**Homo sapiens BNIP2 (BCL2/adenovirus E1B 19 kDa protein-interacting protein 2)**

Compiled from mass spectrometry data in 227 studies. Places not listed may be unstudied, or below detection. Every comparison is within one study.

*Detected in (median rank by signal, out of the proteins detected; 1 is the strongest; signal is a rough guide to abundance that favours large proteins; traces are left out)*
subcutaneous adipose tissue	#820 of 3900 (1 study)
platelets	#1400 of 3500 (5 studies, 1200 to 2400)
IMR-90 cells	#2100 of 7500 (1 study)
sputum	#1300 of 2600 (1 study)
monocytes (Homo sapiens with Zika virus)	#1400 of 2800 (1 study)
iPSC-derived retinal pigment epithelium	#2300 of 7600 (1 study)
monocytes	#1500 of 2800 (1 study)
low-density neutrophils	#1700 of 3200 (1 study)
blood neutrophils	#1900 of 4000 (6 studies, 1300 to 2600)
OCI-AML3 cells	#1700 of 2900 (1 study)
occipital artery	#2000 of 4200 (1 study)
U2OS cells	#2800 of 7600 (5 studies, 1700 to 4700)
vertebra bone marrow	#2400 of 5400 (1 study)
iPSC-derived macrophages	#3200 of 9100 (1 study)
VCaP cells	#2700 of 6300 (2 studies, 2100 to 3200)
HFFF-TERT fibroblasts (Homo sapiens with Vaccinia virus)	#2900 of 7200 (1 study)
iPSC-derived microglia	#2800 of 6700 (2 studies, 2000 to 3600)
blood platelets	#1900 of 3000 (2 studies, 1300 to 2500)
monocyte-derived macrophages	#2700 of 5700 (3 studies, 2200 to 3300)
HFFF-TERT fibroblasts	#3100 of 7000 (1 study)
myocardium	#2900 of 6000 (1 study)
HT-1080 cells	#3600 of 8900 (1 study)
DKFZ-BT66 cells	#2900 of 5700 (1 study)
skin organoid epidermis	#3200 of 7100 (1 study)
heart left ventricle	#3200 of 6800 (2 studies, 2900 to 3400)
peripheral blood mononuclear cells	#3100 of 6300 (3 studies, 2400 to 3200)
neutrophils	#2400 of 3900 (2 studies, 1400 to 3500)
synovial membrane	#3300 of 7000 (1 study)
MDA-MB-415 cells	#2500 of 4000 (1 study)
NALM-6 cells	#3600 of 8100 (1 study)
temporal artery	#2600 of 4200 (1 study)
blood outgrowth endothelial cells	#3700 of 8300 (1 study)
SK-OV-3 cells	#2800 of 4800 (1 study)
HFFF2 cells (Homo sapiens with Human betaherpesvirus 5)	#3400 of 6800 (1 study)
PANC-1 cells	#3800 of 8500 (2 studies, 2900 to 4700)
Kasumi-1 cells	#2600 of 4200 (1 study)
organotypic epidermis	#3400 of 6700 (1 study)
pheochromocytoma cells	#2500 of 3600 (1 study)
prostate cancer organoids	#3500 of 7100 (1 study)
U-87 MG cells	#3100 of 5500 (2 studies, 1700 to 4400)
liver endothelial cells	#3800 of 8400 (1 study)
skin-derived mast cells	#2700 of 4100 (1 study)
BE(2)-C cells	#3600 of 7400 (1 study)
SEM cells	#3800 of 8100 (1 study)
LPS141 cells	#3400 of 6600 (1 study)
brain endothelial cells	#3900 of 8500 (1 study)
A549-ACE2 cells (Homo sapiens with Severe acute respiratory syndrome coronavirus 2)	#3400 of 6300 (1 study)
heart	#2700 of 4200 (1 study)
articular chondrocytes	#3600 of 7200 (1 study)
MEG-01 cells	#3600 of 7300 (2 studies, 3600 to 3700)
MCF7 and T47D cells	#3700 of 7400 (1 study)
HUVEC	#4000 of 8500 (3 studies, 3700 to 5400)
skeletal muscle	#3100 of 5100 (1 study)
kidney tubular epithelial cells	#4200 of 9200 (1 study)
HCC1937 cells	#2800 of 4100 (1 study)
DKFZ-BT40 cells	#3300 of 5600 (1 study)
pelvis bone marrow	#3200 of 5500 (1 study)
NCI-H2030 cells	#3300 of 5600 (2 studies, 2300 to 4300)
Ramos cells	#3700 of 6800 (1 study)
kidney endothelial cells	#4100 of 8500 (1 study)
cardiac endothelial cells	#4100 of 8400 (1 study)
Huh7 cells	#3800 of 7200 (1 study)
HFFF2 cells	#3700 of 6700 (1 study)
lung endothelial cells	#4200 of 8500 (1 study)
endothelial colony forming cells	#4100 of 8300 (1 study)
THP-1 cells	#3600 of 6200 (6 studies, 2400 to 4400)
iPSC-derived endothelial cells	#3700 of 6700 (1 study)
A549-ACE2 cells	#3600 of 6300 (1 study)
OCI-Ly1 cells	#4100 of 7900 (1 study)
Jurkat cells	#3900 of 7300 (4 studies, 2600 to 4500)
THP-1 macrophages	#3500 of 5500 (3 studies, 3100 to 3900)
dermal fibroblasts	#3600 of 6100 (2 studies, 3400 to 3800)
LNCaP cells	#4400 of 8800 (1 study)
skin fibroblasts	#4000 of 7300 (2 studies, 2600 to 5400)
Ewing sarcoma cells	#4000 of 7300 (1 study)
aortic endothelial cells	#4400 of 8600 (1 study)
glioma stem cells	#4300 of 8500 (2 studies, 1700 to 7000)
iPSC-derived cardiomyocytes	#3900 of 6500 (1 study)
EGI-1 cells	#3700 of 5800 (1 study)
A-498 cells	#4200 of 7400 (1 study)
microglia	#4100 of 7200 (1 study)
U251 cells	#3600 of 5400 (1 study)
SKM-1 cells	#3800 of 6000 (1 study)
A549 cells (Homo sapiens with Human adenovirus C serotype 5)	#3700 of 5600 (1 study)
MDA-MB-231-LM2 cells	#3700 of 5600 (1 study)
HEK293T cells	#4300 of 7300 (8 studies, middle half 3500 to 4400)
PNT1A cells	#3700 of 5300 (1 study)
A549 cells	#4400 of 7500 (7 studies, 2100 to 5600)
skin	#3700 of 5200 (1 study)
placenta barrier model	#4300 of 7000 (1 study)
umbilical vein endothelial cells	#4100 of 6500 (1 study)
SUM159PT cells	#3800 of 5600 (1 study)
peripheral blood AML blasts	#3800 of 5500 (1 study)
pelvis	#3800 of 5400 (1 study)
MV4-11 cells	#4400 of 7400 (3 studies, 2800 to 5800)
dermal microvascular endothelial cells	#4200 of 6500 (1 study)
SW620 cells	#4600 of 7900 (1 study)
T-ALL cells	#4500 of 7500 (1 study)
AML cells	#4200 of 6600 (1 study)
HEK293 cells	#4800 of 8200 (8 studies, middle half 4000 to 5500)
bone marrow mesenchymal stromal cells	#4000 of 5800 (1 study)
LM2 cells	#4500 of 7400 (1 study)
U937 cells	#4500 of 7300 (1 study)
ML-2 cells	#4000 of 5800 (1 study)
PC-3 cells	#4600 of 7600 (3 studies, 4000 to 5900)
SH-SY5Y cells	#4700 of 8000 (4 studies, 4100 to 5500)
PSN1 cells	#5000 of 8900 (1 study)
SW480 cells	#4900 of 8500 (2 studies, 4500 to 5300)
A375 cells	#4300 of 6500 (8 studies, middle half 3700 to 4500)
prostate cancer cells	#5200 of 9600 (1 study)
colon cancer cells	#4200 of 6100 (1 study)
lymphoma cell lines	#5100 of 9100 (1 study)
embryoid bodies	#5300 of 9500 (1 study)
MCF10A cells	#4900 of 8400 (2 studies, 4800 to 5100)
head and neck squamous cell carcinoma tumor	#5200 of 9200 (1 study)
melanoma	#4700 of 7400 (2 studies, 4300 to 5100)
MCF7 cells	#5000 of 8300 (2 studies, 4800 to 5100)
HAP1 cells	#4700 of 7200 (5 studies, 4300 to 5900)
LNCaP AI cells	#4500 of 6700 (1 study)
K029A cells	#4500 of 6600 (1 study)
K562 cells	#4900 of 7900 (4 studies, 4200 to 5600)
MIA PaCa-2 cells	#5100 of 8600 (1 study)
T-REx-293 cells	#5300 of 8900 (1 study)
H1299 cells	#4900 of 7500 (2 studies, 4700 to 5100)
1BR3-hTERT cells	#4800 of 7400 (1 study)
HCT116 cells	#4900 of 7700 (6 studies, 3000 to 6200)
HT-29 cells	#5100 of 8300 (2 studies, 4800 to 5500)
HepG2 cells	#5100 of 8200 (1 study)
foreskin fibroblasts	#5400 of 9000 (1 study)
induced pluripotent stem cells	#5000 of 7900 (3 studies, 5000 to 5100)
liver sinusoidal endothelial cells	#4700 of 6800 (1 study)
HFFF-TERT fibroblasts (Homo sapiens with Human betaherpesvirus 5)	#5000 of 7800 (1 study)
HMy2.C1R cells	#5100 of 7700 (1 study)
A549 cells (Homo sapiens with Influenza A virus)	#5500 of 8800 (2 studies, 5200 to 5700)
cultured cancer cells	#5300 of 8300 (1 study)
SK-MEL-2 cells	#5300 of 8000 (1 study)
A2780 cells	#5000 of 7300 (1 study)
MM.1S cells	#5100 of 7600 (2 studies, 4600 to 5600)
fibroblasts	#5200 of 7600 (1 study)
ovarian tumor	#5600 of 8900 (1 study)
OVCAR-3 cells	#5600 of 8700 (2 studies, 4300 to 6800)
BLM cells	#5300 of 7700 (1 study)
KBM-7 cells	#5200 of 7500 (1 study)
embryonic stem cells	#5800 of 9000 (1 study)
A431 cells	#5400 of 8000 (2 studies, 5400 to 5500)
MEL202 R625G-DEG cells	#5400 of 7900 (1 study)
NCI-H929 cells	#5700 of 8500 (1 study)
BT-474 cells	#5500 of 8000 (2 studies, 4200 to 6800)
iPSC-derived dopaminergic neurons	#5900 of 8800 (1 study)
JJN-3 cells	#5800 of 8400 (1 study)
DLD-1 cells	#6200 of 9300 (2 studies, 5800 to 6500)
SK-MEL-28 cells	#6700 of 11000 (1 study)
colorectal tumor	#6600 of 10000 (1 study)

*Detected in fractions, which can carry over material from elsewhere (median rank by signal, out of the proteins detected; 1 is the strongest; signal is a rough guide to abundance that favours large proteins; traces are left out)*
RT4 cells, amyloid fraction	#240 of 1300 (1 study)
IMR-90 cells, soluble fraction	#1600 of 7100 (1 study)

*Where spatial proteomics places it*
cytosol	NCI-H1568 cells, NCI-H1975 cells, NCI-H2009 cells, HEK293 cells, A549 cells

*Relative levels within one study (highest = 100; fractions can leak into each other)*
HCC1143 cells 100, BT-20 cells 78, HCC38 cells 62, T47D cells 61, down to HCC1419 cells 41
SK-MEL-1 cells 100, SK-MEL-3 cells 92, G-361 cells 82, RPMI-7951 cells 49, down to A375 cells 47
HUVEC 100, iPSC-derived endothelial cells 82, induced pluripotent stem cells 28
Jurkat cells 100, SK-N-AS cells 89, CAL-33 cells 71, HEK293T cells 39

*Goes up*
triple-negative breast tumor vs matched adjacent non-tumor tissue, in surgically resected breast tissue from patients with triple-negative breast cancer: 2.2-fold (n=9)
alpha variant SARS-CoV-2 (7 days) vs not infected, in human Calu-3 lung adenocarcinoma cells: 1.8-fold (n=3)
14 days on 2D polystyrene vs day 0, in CD34-positive hematopoietic stem cells from mobilized peripheral blood of healthy donors, expanded in vitro: 1.5-fold (n=4)
iPSC-derived endothelial cells (day 21) vs undifferentiated iPSCs, in human iPSC-derived endothelial cells vs human induced pluripotent stem cells: 3-fold (n=3)
day 17 of differentiation vs day 0, in human induced pluripotent stem cells differentiated into keratinocytes in culture: 1.6-fold (n=5)
TGF-β1 (10 days) vs untreated, in human MCF10A cells: 1.3-fold (n=2)
IGF1 supplementation vs none, day 3 of differentiation, in primary human myotubes differentiated in culture from skeletal muscle myoblasts in serum-free medium: 2.8-fold (n=4)
IGF1 supplementation vs none, day 5 of differentiation, in primary human myotubes differentiated in culture from skeletal muscle myoblasts in serum-free medium: 2.5-fold (n=4)
day 18 vs day 0 of neuronal induction, 3D culture, in human ReNcell neural stem cells differentiated into neurons: 1.8-fold (n=2)
periprosthetic joint infection vs non-infectious arthroplasty failure, in sonicate fluid from arthroplasty components removed at revision surgery from people: 4-fold (n=24)

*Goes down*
22Rv1 prostate cancer cells vs benign RWPE-1 cells, both in MEM, in human 22Rv1 prostate cancer cells vs human RWPE-1 benign prostate epithelial cells: 2.4-fold (n=3)
BRAF-inhibitor-resistant A375R vs parental A375, both DMSO-treated, in BRAF-inhibitor-resistant human A375R melanoma cells selected with PLX4032 vs human A375 melanoma cells: 1.7-fold (n=4)
20 µM E2 vs untreated, in human BT474 breast cancer cells: 1.6-fold (n=4)
TIMMDC1 knockout vs wild type, in human HEK293T cells: 1.5-fold (n=3)
RSL3 vs vehicle (DMSO), in human HT-1080 fibrosarcoma cells: 1.4-fold (n=3)
chronic BRAF-inhibitor resistant vs parental, both DMSO-treated, in human K029A melanoma cells: 1.8-fold (n=3)
imatinib-resistant ImR vs parental K562, both drug-free, in human K562 chronic myeloid leukemia cells and their imatinib-resistant derivative ImR: 1.6-fold (n=4)
10-fold excess cysteine vs complete medium (24 h), in human K562 cells: 2-fold (n=4)
co-culture with neural progenitor cells vs spheroids alone, in human MCF-7 breast cancer cells FACS-sorted from 3D spheroids: 2.7-fold (n=4)
day 3 vs day 0 of neuronal induction, 2D culture, in human ReNcell neural stem cells differentiated into neurons: 1.7-fold (n=2)
day 18 vs day 0 of neuronal induction, 2D culture, in human ReNcell neural stem cells differentiated into neurons: 1.7-fold (n=2)
differentiation for 10 days vs undifferentiated, wild type, in human SH-SY5Y neuroblastoma cells: 1.6-fold (n=3)
TBXT-inhibiting DARPin D4 vs control DARPin E3_5, both with IGFBP3 knockout, in human UM-Chor1 chordoma cells expressing Cas9: 1.9-fold (n=3)

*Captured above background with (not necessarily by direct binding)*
Kir2.1 Δ314-315 mutant BioID vs transmembrane control BioID, in BirA*-FLAG bait BioID streptavidin pull-downs from human Flp-In T-REx 293 cells: 4.4-fold (n=3)
APEX2-ULK1 vs APEX2 alone, both with non-targeting siRNA, in APEX2 proximity-labelling streptavidin pull-downs from human HEK293 Flp-In T-REx cells: 3.6-fold (n=3)
APEX2-ULK1 wild type vs APEX2 alone, both tethered to mitochondria, in APEX2 proximity-labelling streptavidin pull-downs from human U2OS Flp-In T-REx cells expressing mitochondria-anchored FRB-FIS1: 3.7-fold (n=3)

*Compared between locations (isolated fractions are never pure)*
primary adipocytes vs stromal vascular fraction, in Homo sapiens: 1.7-fold lower (n=7)
nucleus vs cytosol, resting cells, in Homo sapiens CD4+ T cells: 5.9-fold lower (n=3)
membrane/organelle fraction vs cytosol, resting cells, in Homo sapiens CD4+ T cells: 2.9-fold lower (n=3)
foreskin fibroblasts vs HS980 embryonic stem cells, in Homo sapiens: 1.3-fold higher (n=3)
microsomes vs cell lysate, in human HEK293T cells expressing cleavable epitope-tagged REEP5: 2.1-fold lower (n=3)
HUVECs vs iPSCs, in Homo sapiens: 3.6-fold higher (n=3)
whole adipose tissue vs stromal vascular fraction, in Homo sapiens: 2.2-fold lower (n=7)

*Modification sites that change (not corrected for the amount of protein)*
S114 phosphorylation (Q12982): CT45 siRNA vs control siRNA, carboplatin, in human 59M ovarian cancer cells: quantified only in siCtrl carboplatin (n=4)
S114 phosphorylation (Q12982): RICTOR shRNA vs scrambled shRNA, both not irradiated, in human ACHN kidney cancer cells with RICTOR shRNA vs human ACHN kidney cancer cells with scrambled shRNA: 2.4-fold lower (n=4)
S114 phosphorylation (Q12982): calcium ionophore-derived EVs (30 min) vs PBS, in human HMEC-1 microvascular endothelial cells: 1.9-fold higher (n=3)
S114 phosphorylation (Q12982): activation for 6 h vs unstimulated, in human Jurkat T cells: 2-fold lower (n=3)
S114 phosphorylation (Q12982): 2 µM rosiglitazone vs solvent control, in differentiated human SGBS adipocytes at day 12: 1.8-fold higher (n=4)
S114 phosphorylation (Q12982): differentiated adipocytes (solvent) vs preadipocytes, in differentiated human SGBS adipocytes at day 12 vs human SGBS preadipocytes: 1.5-fold lower (n=4)
S114 phosphorylation (Q12982): MRTX1257 (72 h) vs DMSO, in human SW837 colorectal cancer cells: 1.7-fold lower (n=4)
S235 phosphorylation (J3KN59): 4 days vs 0 min of differentiation, in human pluripotent stem cells differentiating into cerebral organoids: 1.5-fold higher (n=4)
S235 phosphorylation (J3KN59): 8 days vs 0 min of differentiation, in human pluripotent stem cells differentiating into cerebral organoids: 1.3-fold higher (n=4)
T116 phosphorylation (Q12982): differentiated adipocytes (solvent) vs preadipocytes, in differentiated human SGBS adipocytes at day 12 vs human SGBS preadipocytes: 3.4-fold lower (n=4)
T116 phosphorylation (Q12982): MRTX1257 (72 h) vs DMSO, in human SW837 colorectal cancer cells: 1.5-fold lower (n=4)
T237 phosphorylation (J3KN59): 4 days vs 0 min of differentiation, in human pluripotent stem cells differentiating into cerebral organoids: 1.3-fold higher (n=4)